== SP191 (AT20289p), Drosophila melanogaster [Q8T429] ==

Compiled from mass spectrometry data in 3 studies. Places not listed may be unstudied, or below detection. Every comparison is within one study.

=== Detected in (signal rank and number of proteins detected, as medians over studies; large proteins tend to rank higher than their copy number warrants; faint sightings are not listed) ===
female reproductive tract  rank 140 of 1700 (1 study)
male accessory gland  rank 140 of 1500 (1 study)
whole body  rank 520 of 4300 (2 studies, 280 to 760)

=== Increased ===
whole Drosophila melanogaster flies; Lactobacillus recolonization vs germ-free: 6.4× (n=3)

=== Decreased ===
whole Drosophila melanogaster flies; germ-free vs conventionally reared: 7.2× (n=3)